# SUOX (Sulfite oxidase, mitochondrial), Homo sapiens [P51687] (entries 1 to 197 of 394)

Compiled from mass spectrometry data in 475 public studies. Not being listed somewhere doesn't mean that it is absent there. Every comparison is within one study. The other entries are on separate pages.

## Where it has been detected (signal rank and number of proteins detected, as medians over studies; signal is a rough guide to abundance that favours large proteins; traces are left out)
• pheochromocytoma cells; rank 350 of 3600 (1 study)
• kidney; rank 480 of 3100 (8 studies, middle half 420 to 610)
• hepatocytes; rank 550 of 3500 (7 studies, 390 to 840)
• kidney cortex; rank 670 of 4600 (2 studies, 500 to 840)
• myocardium; rank 540 of 2800 (1 study)
• right ventricle myocardium; rank 520 of 2600 (1 study)
• left ventricle myocardium; rank 530 of 2700 (2 studies, 490 to 580)
• liver; rank 740 of 4700 (19 studies, middle half 600 to 1200)
• kidney tubulointerstitium; rank 900 of 6800 (1 study)
• heart left ventricle; rank 730 of 4300 (4 studies, 580 to 860)
• left ventricle; rank 810 of 5000 (5 studies, 550 to 1200)
• left atrium; rank 860 of 5300 (1 study)
• primary hepatocytes; rank 840 of 4900 (3 studies, 570 to 970)
• right atrium; rank 1000 of 5200 (2 studies, 830 to 1200)
• subcutaneous adipose tissue; rank 880 of 3900 (3 studies, 770 to 1700)
• tubulointerstitium; rank 540 of 1300 (1 study)
• interventricular septum; rank 1100 of 5400 (1 study)
• occipital artery; rank 1000 of 4200 (1 study)
• metastatic pancreatic ductal adenocarcinoma tumor; rank 1300 of 7000 (1 study)
• liver spheroids; rank 1300 of 5900 (1 study)
• mammary xenograft tumor (Homo sapiens with Mus musculus); rank 1600 of 8100 (1 study)
• hepatocyte spheroids; rank 1000 of 3200 (3 studies, 1000 to 1100)
• right atrial appendage; rank 1200 of 3900 (1 study)
• pancreatic neuroendocrine neoplasm; rank 1600 of 7000 (1 study)
• left atrial appendage; rank 900 of 2200 (1 study)
• soleus muscle; rank 1300 of 4700 (2 studies, 880 to 1800)
• temporal artery; rank 1300 of 4200 (1 study)
• kidney tubules; rank 1400 of 5000 (1 study)
• prefrontal cortex; rank 1400 of 5100 (2 studies, 1100 to 1700)
• heart; rank 1200 of 3500 (4 studies, 810 to 1700)
• adrenal medulla; rank 1000 of 2400 (1 study)
• brainstem; rank 1300 of 4000 (1 study)
• skin tumor; rank 1700 of 6500 (1 study)
• 22Rv1 cells; rank 1500 of 5200 (7 studies, 380 to 2400)
• type 1 skeletal muscle fibers; rank 930 of 1900 (1 study)
• endometrium; rank 1400 of 4000 (1 study)
• induced hepatocytes; rank 1700 of 5900 (1 study)
• breast tumor; rank 1500 of 4900 (3 studies, 1000 to 2700)
• prostate tumor orthograft (Homo sapiens with Mus musculus); rank 1200 of 3000 (1 study)
• Huh7 cells (Homo sapiens with SARS coronavirus); rank 1900 of 6500 (1 study)
• bone marrow mesenchymal stem cells; rank 1500 of 4000 (1 study)
• type 2 skeletal muscle fibers; rank 1000 of 1900 (1 study)
• choroid plexus organoids; rank 1900 of 6300 (1 study)
• valve interstitial cells; rank 2100 of 7600 (1 study)
• urine; rank 1100 of 2000 (1 study)
• pancreatic islets; rank 1900 of 5800 (2 studies)
• skeletal muscle fibers; rank 1300 of 2700 (2 studies, 900 to 1700)
• kidney endothelial cells; rank 2300 of 8500 (1 study)
• cerebral cortex; rank 1900 of 5500 (5 studies, 1500 to 2900)
• thyroid; rank 1100 of 1900 (1 study)
• pancreatic β-like cell spheroids; rank 1200 of 2400 (1 study)
• placenta; rank 1000 of 1600 (1 study)
• adrenal gland; rank 2100 of 6300 (3 studies, 1000 to 4000)
• lung tumor; rank 2000 of 5900 (2 studies, 1400 to 2600)
• lung endothelial cells; rank 2500 of 8500 (1 study)
• visceral adipose tissue; rank 1100 of 1600 (1 study)
• tumor; rank 2100 of 6200 (1 study)
• olfactory bulb; rank 1500 of 3000 (2 studies, 1200 to 1800)
• proximal tubular epithelial cells; rank 2200 of 6400 (1 study)
• prostate cancer cells; rank 2700 of 9600 (1 study)
• iPSC-derived cardiomyocytes; rank 2200 of 6100 (6 studies, 900 to 3400)
• frontal cortex; rank 1800 of 3900 (4 studies, 1400 to 2500)
• adipocytes; rank 1800 of 3700 (2 studies, 1500 to 2000)
• LNCaP AI cells; rank 2400 of 6700 (1 study)
• DAOY cells; rank 2400 of 7000 (1 study)
• stem cell-derived islets; rank 2000 of 4700 (1 study)
• muscle-tendon tissue; rank 1600 of 3000 (1 study)
• OV231 cells; rank 2500 of 7200 (1 study)
• brain endothelial cells; rank 2700 of 8500 (1 study)
• pancreas; rank 2300 of 6200 (3 studies, 1700 to 2900)
• cardiac endothelial cells; rank 2700 of 8400 (1 study)
• cerebellum; rank 1800 of 3500 (2 studies, 1500 to 2000)
• CA1 region of hippocampus; rank 2200 of 5300 (1 study)
• dorsolateral prefrontal cortex; rank 1600 of 2800 (1 study)
• iris; rank 1600 of 2800 (1 study)
• medulloblastoma tumor; rank 2700 of 8300 (1 study)
• olfactory mucosa; rank 1800 of 3300 (1 study)
• Huh7 cells (Homo sapiens with MERS coronavirus); rank 2500 of 6900 (1 study)
• neural stem cells; rank 2800 of 8400 (2 studies, 2400 to 3200)
• brain; rank 2100 of 4500 (4 studies, 970 to 3100)
• aortic endothelial cells; rank 2400 of 6100 (2 studies)
• retinal pigment epithelium; rank 2700 of 7100 (1 study)
• HepaRG cells; rank 1600 of 2400 (1 study)
• HepAD38 cells; rank 2100 of 4400 (1 study)
• cerebral organoids; rank 2600 of 6800 (3 studies, 1400 to 3900)
• perirhinal cortex; rank 2300 of 4900 (1 study)
• motor cortex; rank 1800 of 3000 (1 study)
• iPSC-derived neurons; rank 2700 of 6900 (5 studies, 1400 to 4300)
• A375R cells; rank 2400 of 5600 (1 study)
• GSC456 glioblastoma stem cells; rank 2700 of 7000 (1 study)
• synovial membrane; rank 2700 of 7000 (1 study)
• cardiac organoids; rank 2400 of 5200 (2 studies)
• lung; rank 2800 of 7300 (4 studies, 1900 to 3700)
• skeletal muscle; rank 1800 of 2800 (10 studies, middle half 1300 to 2100)
• VL-17A cells; rank 2600 of 6100 (1 study)
• ovarian tumor; rank 2800 of 7300 (3 studies, 2700 to 3000)
• premotor cortex; rank 2000 of 3700 (1 study)
• astrocytes (Homo sapiens with Human immunodeficiency virus 1 with Severe acute respiratory syndrome coronavirus 2); rank 2500 of 5600 (1 study)
• liver endothelial cells; rank 3100 of 8400 (1 study)
• umbilical vein endothelial cells; rank 2800 of 6500 (1 study)
• iPSC-derived astrocytes; rank 2900 of 6900 (2 studies, 1600 to 4100)
• lung adenocarcinoma cells; rank 2900 of 7100 (2 studies, 2600 to 3200)
• astrocytes (Homo sapiens with Severe acute respiratory syndrome coronavirus 2); rank 2600 of 5600 (1 study)
• hepatic progenitor cells; rank 2000 of 3400 (1 study)
• esophagus; rank 2700 of 6000 (1 study)
• iPSC-derived retinal pigment epithelium; rank 3100 of 7600 (1 study)
• cultured adipocytes; rank 2700 of 6000 (1 study)
• astrocytes; rank 2600 of 5600 (1 study)
• colon goblet cells; rank 2900 of 6800 (1 study)
• LNCaP cells; rank 2800 of 6400 (4 studies, 1600 to 4800)
• differentiated neural progenitor cells; rank 2700 of 5900 (1 study)
• cardiac microtissues; rank 1900 of 2800 (1 study)
• hepatocyte-like cells; rank 2000 of 3300 (1 study)
• coronary artery endothelial cells; rank 2500 of 4800 (1 study)
• dentate gyrus; rank 2500 of 4900 (1 study)
• substantia nigra; rank 2600 of 5000 (2 studies, 1800 to 3300)
• bone marrow plasma cells; rank 1900 of 2800 (1 study)
• blood outgrowth endothelial cells; rank 3300 of 8300 (1 study)
• KYSE-270 cells; rank 3300 of 8300 (1 study)
• Hep3B2.1-7 cells; rank 2900 of 6600 (1 study)
• entorhinal cortex; rank 2500 of 4800 (1 study)
• OV81.2 cells; rank 3100 of 7200 (1 study)
• hippocampal graft (Homo sapiens with Mus musculus); rank 3200 of 7600 (1 study)
• skull bone marrow; rank 2500 of 4300 (1 study)
• C3A cells; rank 2200 of 3400 (1 study)
• exocrine pancreas; rank 2900 of 5800 (2 studies, 2700 to 3000)
• breast; rank 3200 of 7300 (1 study)
• PC-3 cells; rank 3200 of 6900 (3 studies, 2500 to 3200)
• Huh7 cells; rank 3300 of 7600 (7 studies, 1900 to 4700)
• HepG2 cells; rank 3200 of 7000 (16 studies, middle half 2600 to 4000)
• pelvis bone marrow; rank 2800 of 5500 (1 study)
• high-grade glioma; rank 2600 of 4600 (1 study)
• occipital cortex; rank 2400 of 3800 (1 study)
• renal proximal tubular epithelial cells; rank 3100 of 6400 (1 study)
• liver metastasis; rank 3200 of 7000 (1 study)
• craniopharyngioma; rank 2800 of 5300 (1 study)
• hippocampus; rank 2700 of 4800 (3 studies, 2400 to 2900)
• cortical organoids; rank 2900 of 5500 (2 studies, 2800 to 3000)
• PEO1 cells; rank 3100 of 6300 (1 study)
• renal proximal tubular epithelial cells (Homo sapiens with BK polyomavirus); rank 3100 of 6400 (1 study)
• mesenchymal stem cells; rank 3300 of 7200 (2 studies, 2400 to 4300)
• Huh7 cells (Homo sapiens with Severe acute respiratory syndrome coronavirus 2); rank 3400 of 7600 (1 study)
• Caco-2 cells; rank 3100 of 6000 (4 studies, 2800 to 4400)
• enteroids; rank 3200 of 6300 (1 study)
• intestinal epithelial cell monolayers; rank 3000 of 5500 (1 study)
• BT-20 cells; rank 3700 of 8100 (1 study)
• Flp-In T-REx 293 cells; rank 3700 of 8300 (1 study)
• colon mucosa; rank 2800 of 4600 (2 studies, 2500 to 3100)
• urinary bladder; rank 2800 of 4600 (1 study)
• A2780 cells; rank 3600 of 7600 (2 studies, 2800 to 4400)
• fibroblasts (Homo sapiens with Murine respirovirus); rank 3500 of 7300 (1 study)
• mammary epithelial and breast cancer cell lines; rank 2700 of 4300 (1 study)
• KCNR cells; rank 3900 of 8700 (1 study)
• jejunal enterocytes; rank 3300 of 6200 (1 study)
• femoral artery; rank 2500 of 3600 (1 study)
• NCI-H929 cells; rank 3800 of 8500 (1 study)
• endothelial colony forming cells; rank 3800 of 8300 (1 study)
• cultured breast cell line; rank 3500 of 6900 (1 study)
• iPSC-derived neural cells; rank 3900 of 8300 (1 study)
• pancreatic cancer cells; rank 3300 of 5900 (2 studies, 1600 to 4900)
• transplanted colon organoids; rank 3500 of 6700 (1 study)
• RD cells; rank 3800 of 7700 (2 studies, 3200 to 4300)
• HEK293T cells; rank 3700 of 7300 (13 studies, middle half 3200 to 4300)
• diffuse intrinsic pontine glioma cells; rank 2700 of 4100 (1 study)
• kidney tubular epithelial cells; rank 4100 of 9200 (1 study)
• A549 cells; rank 3900 of 8300 (2 studies, 3300 to 4600)
• skin fibroblasts; rank 3700 of 7300 (2 studies, 3700 to 3800)
• iPSC-derived neuronal cells; rank 3800 of 7600 (1 study)
• medulloblastoma; rank 3900 of 7700 (2 studies, 2700 to 5000)
• VCaP cells; rank 3700 of 7100 (1 study)
• iPSC-derived myoblasts; rank 3400 of 5700 (1 study)
• cancer cell lines; rank 3800 of 7300 (1 study)
• granulosa cells; rank 3000 of 4600 (1 study)
• Mast97 cells; rank 4200 of 8700 (1 study)
• embryonic stem cells; rank 4000 of 8000 (4 studies, 2900 to 5500)
• H1299 cells; rank 3900 of 7500 (2 studies, 3000 to 4800)
• colon organoids; rank 3900 of 7500 (1 study)
• bladder cancer cell lines; rank 3200 of 4900 (1 study)
• colorectal tumor; rank 4500 of 10000 (1 study)
• white matter; rank 3800 of 6900 (1 study)
• thoracic aorta; rank 3800 of 6800 (1 study)
• anterior lens capsule; rank 3400 of 5500 (1 study)
• jejunal mucosa; rank 3700 of 6400 (1 study)
• skin; rank 3400 of 5400 (1 study)
• N/TERT-1 keratinocytes; rank 3800 of 6900 (1 study)
• BT-474 cells; rank 3600 of 6100 (3 studies, 3300 to 4600)
• dermal microvascular endothelial cells; rank 3800 of 6700 (2 studies, 3400 to 4200)
• T47D cells; rank 3200 of 4800 (3 studies, 1800 to 3200)
• MRC-5 cells; rank 3600 of 5900 (1 study)
• induced neurons; rank 4100 of 7600 (3 studies, 3800 to 4100)
• HCT116 cells; rank 3900 of 7000 (14 studies, middle half 3000 to 4300)
• Caco-2 cells (Homo sapiens with Severe acute respiratory syndrome coronavirus 2); rank 3600 of 5900 (2 studies, 2900 to 4400)
• GP2d cells; rank 3800 of 6700 (1 study)
• 293T cells (Homo sapiens with Severe acute respiratory syndrome coronavirus 2); rank 4100 of 7600 (1 study)
• skull; rank 3400 of 5100 (1 study)
• TT cells; rank 4200 of 8100 (1 study)
• iPSC-derived cardioids; rank 3200 of 4600 (1 study)